**Protein abundance in Escherichia coli K-12 MG1655 carrying the IncI1 plasmid pTF2, grown in LB (rows 1–308 of 2774)**

Escherichia coli K-12 MG1655 carrying the conjugative IncI1 plasmid pTF2, which carries a CTX-M beta-lactamase gene, was grown in LB broth to mid-exponential phase and whole-cell lysates were analysed by isobaric-tag proteomics. The material pools a wild-type strain and an SOS hyper-induced mutant, grown with or without sub-inhibitory cefotaxime or ciprofloxacin. The SOS response is the LexA-controlled DNA-damage repair programme, and both antibiotics can trigger it. Cefotaxime is a beta-lactam that blocks cell-wall synthesis, and ciprofloxacin is a fluoroquinolone that inhibits DNA gyrase. In this study, cefotaxime raised plasmid transfer and pilus proteins, whereas ciprofloxacin induced the SOS response without raising conjugation. This indicates that antibiotic-induced conjugation does not act through the SOS response.

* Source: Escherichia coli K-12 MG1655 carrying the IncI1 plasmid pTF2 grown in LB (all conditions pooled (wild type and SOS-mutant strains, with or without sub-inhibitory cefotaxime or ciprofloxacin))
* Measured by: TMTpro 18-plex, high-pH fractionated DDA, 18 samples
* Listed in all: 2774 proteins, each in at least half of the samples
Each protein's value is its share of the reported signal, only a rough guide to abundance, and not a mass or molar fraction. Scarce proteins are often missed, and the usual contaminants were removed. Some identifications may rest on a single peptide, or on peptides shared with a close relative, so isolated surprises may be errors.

1. tnaA, tryptophanase	1.7%
2. gadA, glutamate decarboxylase A	1.6%
3. groL, chaperonin GroEL	1.1%
4. tufB, translation elongation factor Tu 2	1.1%
5. pflB, pyruvate formate-lyase	1.1%
6. dnaK, chaperone protein DnaK	0.93%
7. gapA, glyceraldehyde-3-phosphate dehydrogenase A	0.83%
8. eno, enolase	0.8%
9. fusA, elongation factor G	0.68%
10. adhE, fused acetaldehyde-CoA dehydrogenase and iron-dependent alcohol dehydrogenasealdehyde/alcohol dehydrogenase AdhE	0.61%
11. rpsA, 30S ribosomal subunit protein S1	0.61%
12. pgk, phosphoglycerate kinase	0.57%
13. aceA, isocitrate lyase	0.57%
14. aceE, pyruvate dehydrogenase E1 component	0.54%
15. rpoB, RNA polymerase subunit beta	0.53%
16. dps, DNA protection during starvation protein	0.49%
17. tsf, protein chain elongation factor EF-Ts	0.43%
18. clpB, chaperone protein ClpB	0.42%
19. aceF, pyruvate dehydrogenase, E2 subunit	0.4%
20. rpoC, RNA polymerase subunit beta'	0.4%
21. rplA, 50S ribosomal subunit protein L1	0.38%
22. ompA, outer membrane protein A	0.38%
23. gatZ, putative tagatose-1,6-bisphosphate aldolase 2 chaperone	0.38%
24. mdh, malate dehydrogenase	0.34%
25. tdcE, 2-ketobutyrate formate-lyase/pyruvate formate-lyase 4	0.34%
26. acnB	0.32%
27. gnd, 6-phosphogluconate dehydrogenase, decarboxylating	0.32%
28. pgi, glucose-6-phosphate isomerase	0.31%
29. oppA, oligopeptide ABC transporter periplasmic binding protein	0.31%
30. aceB, malate synthase A	0.31%
31. fbaA, fructose-bisphosphate aldolase class II	0.3%
32. talB, transaldolase B	0.3%
33. pykF, pyruvate kinase 1	0.3%
34. rplE, 50S ribosomal subunit protein L5	0.3%
35. tpiA, triose-phosphate isomerase	0.29%
36. tig, trigger factor	0.28%
37. lpd, lipoamide dehydrogenase	0.28%
38. atpD, ATP synthase F1 complex subunit beta	0.27%
39. katG, catalase/hydroperoxidase HPI	0.26%
40. icd, isocitrate dehydrogenase	0.26%
41. pck, phosphoenolpyruvate carboxykinase (ATP)	0.26%
42. ptsI, PTS enzyme I	0.26%
43. narG, nitrate reductase A subunit alpha	0.25%
44. ygiW, BOF family protein YgiW	0.25%
45. kbp, K(+) binding protein	0.24%
46. rplL, 50S ribosomal subunit protein L12	0.24%
47. lysU, lysine--tRNA ligase/Ap4A synthetase/Ap3A synthetase	0.24%
48. htpG, chaperone protein HtpG	0.24%
49. ahpC, alkyl hydroperoxide reductase, AhpC component	0.23%
50. ansB, L-asparaginase 2	0.23%
51. gatY, tagatose-1,6-bisphosphate aldolase 2	0.23%
52. thrS, threonine--tRNA ligase	0.23%
53. aspA, aspartate ammonia-lyase	0.23%
54. rpsD, 30S ribosomal subunit protein S4	0.23%
55. grcA, stress-induced alternate pyruvate formate-lyase subunit	0.22%
56. acnA, aconitate hydratase 1	0.22%
57. maeB, malate dehydrogenase (oxaloacetate-decarboxylating) (NADP(+))	0.22%
58. hns, DNA-binding transcriptional dual regulator H-NS	0.22%
59. infB, translation initiation factor IF-2beta'	0.22%
60. frdA, fumarate reductase flavoprotein subunit	0.21%
61. rpsH, 30S ribosomal subunit protein S8	0.21%
62. pta, phosphate acetyltransferase	0.21%
63. malP, maltodextrin phosphorylase	0.21%
64. rplC, 50S ribosomal subunit protein L3	0.2%
65. pykA, pyruvate kinase 2	0.2%
66. ileS, isoleucine--tRNA ligase	0.2%
67. rplB, 50S ribosomal subunit protein L2	0.2%
68. gltA, citrate synthase	0.2%
69. sdhA, succinate:quinone oxidoreductase, FAD binding protein	0.2%
70. atpA, ATP synthase F1 complex subunit alpha	0.2%
71. glyS, glycine--tRNA ligase subunit beta	0.2%
72. deoD, purine nucleoside phosphorylase	0.19%
73. glyA, serine hydroxymethyltransferase	0.19%
74. lpp, murein lipoprotein	0.19%
75. malE, maltose ABC transporter periplasmic binding protein	0.19%
76. tktB, transketolase 2	0.19%
77. alaS, alanine--tRNA ligase/DNA-binding transcriptional repressor	0.19%
78. gpmA, 2,3-bisphosphoglycerate-dependent phosphoglycerate mutase	0.18%
79. wrbA, NAD(P)H:quinone oxidoreductase	0.18%
80. pnp, polynucleotide phosphorylase	0.18%
81. ompW, outer membrane protein W	0.18%
82. rpoA, RNA polymerase subunit alpha	0.18%
83. tktA, transketolase 1	0.18%
84. valS, valine--tRNA ligase	0.18%
85. sodB, superoxide dismutase (Fe)	0.18%
86. hyaB, hydrogenase 1 large subunit	0.18%
87. aspS, aspartate--tRNA ligase	0.18%
88. gatB, galactitol-specific PTS enzyme IIB component	0.18%
89. leuS, leucine--tRNA ligase	0.17%
90. carB, carbamoyl-phosphate synthetase large subunit	0.17%
91. fumA, fumarase A	0.17%
92. ftsZ, cell division protein FtsZ	0.17%
93. sucA, subunit of E1(0) component of 2-oxoglutarate dehydrogenase	0.17%
94. deoB, phosphopentomutase	0.17%
95. rpsG, 30S ribosomal subunit protein S7	0.17%
96. pepD, peptidase D	0.17%
97. rpsC, 30S ribosomal subunit protein S3	0.17%
98. lon, Lon protease	0.17%
99. bamA, outer membrane protein assembly factor BamA	0.16%
100. guaA, GMP synthetase	0.16%
101. hdeA, periplasmic acid stress chaperone HdeA	0.16%
102. cadA, lysine decarboxylase 1	0.16%
103. ahpF, alkyl hydroperoxide reductase, AhpF component	0.16%
104. secA, protein translocation ATPase	0.16%
105. prlC, oligopeptidase A	0.16%
106. purA, adenylosuccinate synthetase	0.16%
107. metG, methionine--tRNA ligase	0.16%
108. ackA, acetate kinase	0.16%
109. rplX, 50S ribosomal subunit protein L24	0.16%
110. upp, uracil phosphoribosyltransferase	0.15%
111. uspA, universal stress protein A	0.15%
112. talA, transaldolase A	0.15%
113. crr, Enzyme IIA(Glc)	0.15%
114. pepN, aminopeptidase N	0.15%
115. ettA, energy-dependent translational throttle protein EttA	0.15%
116. gyrB, DNA gyrase subunit B	0.15%
117. clpA, ATP-dependent Clp protease ATP-binding subunit ClpA	0.15%
118. ompC, outer membrane porin C	0.15%
119. ydgA, DUF945 domain-containing protein YdgA	0.15%
120. ppsA, phosphoenolpyruvate synthetase	0.15%
121. rpsB, 30S ribosomal subunit protein S2	0.15%
122. proS, proline--tRNA ligase	0.15%
123. hchA, protein/nucleic acid deglycase 1	0.15%
124. rplI, 50S ribosomal subunit protein L9	0.15%
125. yeaG, protein kinase YeaG	0.15%
126. fdoG, formate dehydrogenase O subunit alpha	0.15%
127. recA, DNA recombination/repair protein RecA	0.15%
128. pheT, phenylalanine--tRNA ligase subunit beta	0.14%
129. gcvP, glycine decarboxylase	0.14%
130. ptsH, phosphocarrier protein HPr	0.14%
131. rho, transcription termination factor Rho	0.14%
132. rplF, 50S ribosomal subunit protein L6	0.14%
133. fabB, 3-oxoacyl-	0.14%
134. groS, cochaperonin GroES	0.14%
135. uxaC, D-glucoronate/D-galacturonate isomerase	0.14%
136. rnr	0.14%
137. agp, glucose-1-phosphatase	0.14%
138. guaB, inosine 5'-monophosphate dehydrogenase	0.14%
139. glpK, glycerol kinase	0.13%
140. gltX, glutamate--tRNA ligase	0.13%
141. rplO, 50S ribosomal subunit protein L15	0.13%
142. sucD, succinyl-CoA synthetase subunit alpha	0.13%
143. aldB, aldehyde dehydrogenase B	0.13%
144. mdtE, multidrug efflux pump membrane fusion protein MdtE	0.13%
145. hsdR, type I restriction enzyme EcoKI endonuclease subunit	0.13%
146. hslU, ATPase component of the HslVU protease	0.13%
147. serS, serine--tRNA ligase	0.13%
148. glnA, glutamine synthetase	0.13%
149. glpQ, glycerophosphoryl diester phosphodiesterase GlpQ	0.13%
150. putA, fused DNA-binding transcriptional repressor/proline dehydrogenase/1-pyrroline-5-carboxylate dehydrogenase PutA	0.13%
151. rpsE, 30S ribosomal subunit protein S5	0.13%
152. pyrB, aspartate carbamoyltransferase catalytic subunit	0.13%
153. rplM, 50S ribosomal subunit protein L13	0.13%
154. glnS, glutamine--tRNA ligase	0.13%
155. aldA, aldehyde dehydrogenase A	0.13%
156. ydbK, putative pyruvate-flavodoxin oxidoreductase	0.13%
157. glcB, malate synthase G	0.13%
158. ppc, phosphoenolpyruvate carboxylase	0.13%
159. crp, DNA-binding transcriptional dual regulator CRP	0.12%
160. polA, DNA polymerase I	0.12%
161. gpmM, 2,3-bisphosphoglycerate-independent phosphoglycerate mutase	0.12%
162. slp, starvation lipoprotein	0.12%
163. ppiD, periplasmic folding chaperone	0.12%
164. nusA, transcription termination/antitermination protein NusA	0.12%
165. bfr, bacterioferritin	0.12%
166. glmS, L-glutamine--D-fructose-6-phosphate aminotransferase	0.12%
167. sucC, succinyl-CoA synthetase subunit beta	0.12%
168. cbpA, curved DNA-binding protein	0.12%
169. dmsA, dimethyl sulfoxide reductase subunit A	0.12%
170. aspC, aspartate aminotransferase	0.12%
171. ftsH, ATP-dependent zinc metalloprotease FtsH	0.12%
172. pyrG, CTP synthetase	0.12%
173. galU, UTP--glucose-1-phosphate uridylyltransferase	0.12%
174. clpX, ATP-dependent Clp protease ATP-binding subunit ClpX	0.11%
175. fbaB, fructose-bisphosphate aldolase class I	0.11%
176. gabD, succinate-semialdehyde dehydrogenase (NADP(+)) GabD	0.11%
177. tolC, outer membrane channel TolC	0.11%
178. rplJ, 50S ribosomal subunit protein L10	0.11%
179. ftnA, ferritin iron storage protein	0.11%
180. dacC, D-alanyl-D-alanine carboxypeptidase DacC	0.11%
181. pfkA, 6-phosphofructokinase 1	0.11%
182. degP, periplasmic serine endoprotease DegP	0.11%
183. ridA, enamine/imine deaminase, redox-regulated chaperone	0.11%
184. nuoG, NADH:quinone oxidoreductase subunit G	0.11%
185. fkpA, peptidyl-prolyl cis-trans isomerase FkpA	0.11%
186. maeA, malate dehydrogenase (oxaloacetate-decarboxylating)	0.11%
187. uvrA, UvrABC excision nuclease subunit A	0.11%
188. metK, methionine adenosyltransferase	0.11%
189. manX, mannose-specific PTS enzyme IIAB component	0.11%
190. lcl[432], extended-spectrum class A beta-lactamase CTX-M-1	0.11%
191. pepB, aminopeptidase B	0.11%
192. katE, catalase HPII	0.11%
193. rplY, 50S ribosomal subunit protein L25	0.11%
194. nrdA, ribonucleoside-diphosphate reductase 1 subunit alpha	0.11%
195. ompX, outer membrane protein X	0.11%
196. cydA, cytochrome bd-I subunit 1	0.11%
197. topA, DNA topoisomerase 1	0.11%
198. yhgF, putative RNA-binding protein YhgF	0.11%
199. hupA, DNA-binding protein HU-alpha	0.11%
200. uspE, universal stress protein E	0.11%
201. sucB, dihydrolipoyltranssuccinylase	0.1%
202. raiA, ribosome-associated inhibitor A	0.1%
203. gyrA, DNA gyrase subunit A	0.1%
204. narH, nitrate reductase A subunit beta	0.1%
205. mfd, transcription-repair coupling factor	0.1%
206. glgP, glycogen phosphorylase	0.1%
207. kbl, 2-amino-3-ketobutyrate CoA ligase	0.1%
208. ndh, NADH:quinone oxidoreductase II	0.1%
209. mdtF, multidrug efflux pump RND permease MdtF	0.1%
210. hybC, hydrogenase 2 large subunit	0.1%
211. rne, ribonuclease E	0.1%
212. poxB, pyruvate oxidase	0.1%
213. pgm, phosphoglucomutase	0.1%
214. accC, biotin carboxylase	0.1%
215. rplS, 50S ribosomal subunit protein L19	0.1%
216. dppA, dipeptide ABC transporter periplasmic binding protein	0.1%
217. cysK, cysteine synthase A	0.098%
218. mukB, chromosome partitioning protein MukB	0.098%
219. rplV, 50S ribosomal subunit protein L22	0.097%
220. rpsI, 30S ribosomal subunit protein S9	0.097%
221. hflK, regulator of FtsH protease	0.095%
222. gabT, 4-aminobutyrate aminotransferase GabT	0.095%
223. accA, acetyl-CoA carboxyltransferase subunit alpha	0.095%
224. atpG, ATP synthase F1 complex subunit gamma	0.095%
225. garR, tartronate semialdehyde reductase	0.095%
226. slyB, outer membrane lipoprotein SlyB	0.095%
227. rfaD, ADP-L-glycero-D-mannoheptose 6-epimerase	0.094%
228. rbsB, ribose ABC transporter periplasmic binding protein	0.094%
229. rpoD, RNA polymerase sigma factor RpoD	0.094%
230. dkgA, methylglyoxal reductase DkgA	0.094%
231. opgG, osmoregulated periplasmic glucans biosynthesis protein G	0.094%
232. bipA, 50S ribosomal subunit assembly factor BipA	0.094%
233. cpdB, 2',3'-cyclic-nucleotide 2'-phosphodiesterase/3'-nucleotidase	0.094%
234. nuoC, NADH:quinone oxidoreductase subunit CD	0.094%
235. ydgH, DUF1471 domain-containing protein YdgH	0.093%
236. ffh, signal recognition particle protein component	0.093%
237. fabD	0.093%
238. iscS, cysteine desulfurase IscS	0.093%
239. skp, periplasmic chaperone Skp	0.093%
240. yfhM, alpha2-macroglobulin	0.093%
241. tpx, lipid hydroperoxide peroxidase	0.092%
242. fabG, 3-oxoacyl-	0.092%
243. mglB, D-galactose/methyl-galactoside ABC transporter periplasmic binding protein	0.092%
244. tmaR, PTS system regulator TmaR	0.092%
245. glpD, aerobic glycerol 3-phosphate dehydrogenase	0.092%
246. gatA, galactitol-specific PTS enzyme IIA component	0.091%
247. hrpA, ATP-dependent 3'->5' RNA helicase HrpA	0.091%
248. yahK, aldehyde reductase, NADPH-dependent	0.091%
249. lysS, lysine--tRNA ligase	0.091%
250. preT, dihydropyrimidine dehydrogenase (NAD(+)) subunit PreT	0.091%
251. pal, peptidoglycan-associated outer membrane lipoprotein Pal	0.091%
252. tdh, threonine dehydrogenase	0.09%
253. thrA, fused aspartate kinase/homoserine dehydrogenase 1	0.089%
254. copA, Cu(+) exporting P-type ATPase	0.089%
255. ppa, inorganic pyrophosphatase	0.089%
256. osmC, osmotically inducible peroxiredoxin OsmC	0.089%
257. argS, arginine--tRNA ligase	0.088%
258. rplR, 50S ribosomal subunit protein L18	0.088%
259. yeaD, putative aldose 1-epimerase YeaD	0.088%
260. glmM, phosphoglucosamine mutase	0.087%
261. prc, tail-specific protease	0.087%
262. fabF, 3-oxoacyl-	0.087%
263. rpsS, 30S ribosomal subunit protein S19	0.086%
264. pepA, aminopeptidase A/I	0.086%
265. tyrS, tyrosine--tRNA ligase	0.086%
266. ynfF, putative selenate reductase YnfF	0.086%
267. lcl[38], DUF5710 domain-containing protein	0.086%
268. dld, quinone-dependent D-lactate dehydrogenase	0.085%
269. dacA, D-alanyl-D-alanine carboxypeptidase DacA	0.085%
270. preA, dihydropyrimidine dehydrogenase (NAD(+)) subunit PreA	0.085%
271. atpF, ATP synthase Fo complex subunit b	0.085%
272. osmE, osmotically-inducible lipoprotein OsmE	0.084%
273. galF, UTP:glucose-1-phosphate uridylyltransferase, low activity	0.084%
274. pepT, peptidase T	0.084%
275. arcA, DNA-binding transcriptional dual regulator ArcA	0.084%
276. glnH, L-glutamine ABC transporter periplasmic binding protein	0.084%
277. elbB, low activity glyoxalase ElbB	0.084%
278. zwf, NADP(+)-dependent glucose-6-phosphate dehydrogenase	0.084%
279. ppiB, peptidyl-prolyl cis-trans isomerase B	0.084%
280. surA, chaperone SurA	0.084%
281. manA, mannose-6-phosphate isomerase	0.084%
282. rplD, 50S ribosomal subunit protein L4	0.084%
283. dcp, peptidyl-dipeptidase Dcp	0.084%
284. sodA, superoxide dismutase (Mn)	0.083%
285. hdeB, periplasmic acid stress chaperone HdeB	0.083%
286. kdsA, 3-deoxy-D-manno-octulosonate 8-phosphate synthase	0.083%
287. nirB, nitrite reductase (NADH) large subunit	0.083%
288. nadE, NH3-dependent NAD(+) synthetase	0.082%
289. bglX, beta-D-glucoside glucohydrolase, periplasmic	0.082%
290. fabI, enoyl-	0.082%
291. ydfG, 3-hydroxy acid dehydrogenase YdfG	0.082%
292. tdcF, putative enamine/imine deaminase	0.081%
293. prs, ribose-phosphate diphosphokinase	0.081%
294. yidC, membrane protein insertase YidC	0.08%
295. bcp, thiol peroxidase	0.08%
296. selD, selenide, water dikinase	0.08%
297. nagE, N-acetylglucosamine-specific PTS enzyme IIABC component	0.08%
298. ychF, redox-responsive ATPase YchF	0.08%
299. lepA, 30S ribosomal subunit biogenesis factor LepA	0.079%
300. fumB, fumarase B	0.079%
301. pepQ, Xaa-Pro dipeptidase	0.078%
302. pntA, pyridine nucleotide transhydrogenase subunit alpha	0.078%
303. acrA, multidrug efflux pump membrane fusion lipoprotein AcrA	0.078%
304. rapA, RNA polymerase-binding ATPase and RNAP recycling factor	0.078%
305. rplP, 50S ribosomal subunit protein L16	0.077%
306. dcrB, periplasmic bacteriophage sensitivity protein DcrB	0.077%
307. grpE, nucleotide exchange factor GrpE	0.077%
308. mtlD, mannitol-1-phosphate 5-dehydrogenase	0.077%

Values are each protein's share of the total signal, pooled across all strains and treatments, not absolute amounts. Tryptophanase and glutamate decarboxylase A lead the list, and the glyoxylate-shunt enzymes isocitrate lyase and malate synthase are also prominent. Both fit growth in LB, where amino acids rather than sugars are the main carbon source and catabolite repression is relieved. The rest of the top is dominated by translation factors, chaperones such as GroEL and DnaK, and glycolytic enzymes, as expected for a bacterial whole-cell proteome.